hexR, HTH-type transcriptional regulator HexR in Pseudomonas aeruginosa

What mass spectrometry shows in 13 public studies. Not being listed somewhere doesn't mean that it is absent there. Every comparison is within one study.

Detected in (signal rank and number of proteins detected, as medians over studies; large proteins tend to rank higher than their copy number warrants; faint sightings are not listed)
  cultured cells (Pseudomonas aeruginosa with Pseudomonas phage WCHPA-P1): #1200 of 3400 (1 study)
  cultured cells: #1500 of 3000 (11 studies, middle half 1400 to 1800)
  cultured cells (Pseudomonas aeruginosa with Pseudomonas phage phiKZ): #1600 of 3000 (2 studies, 1100 to 2100)

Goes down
  hydrogen peroxide (2 h) vs untreated 2 h control, in Pseudomonas aeruginosa clinical isolate LESB58 grown in cation-adjusted Mueller-Hinton broth: 1.9-fold (n=4)